Title: Rattus norvegicus Ceacam4 (CEA cell adhesion molecule 4) [F7FL34]

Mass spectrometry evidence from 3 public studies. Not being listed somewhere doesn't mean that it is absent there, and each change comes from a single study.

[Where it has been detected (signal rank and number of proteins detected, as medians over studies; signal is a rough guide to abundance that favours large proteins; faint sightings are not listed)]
* urine; #180 of 1900 (1 study)

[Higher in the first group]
* lung tissue of rats | 3 h after oleic acid vs before treatment | 5.8x (n=3)
* lung tissue of rats | 6 h after oleic acid vs before treatment | 5.7x (n=3)

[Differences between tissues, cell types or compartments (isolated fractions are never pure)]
* femoral bone tissue of rats | defect callus with scaffold vs contralateral bone, non-diabetic rats, 21 days | 1.9x lower (n=4)
* femoral bone tissue of rats | defect callus with scaffold vs contralateral bone, diabetic rats, 21 days | 2.1x lower (n=4)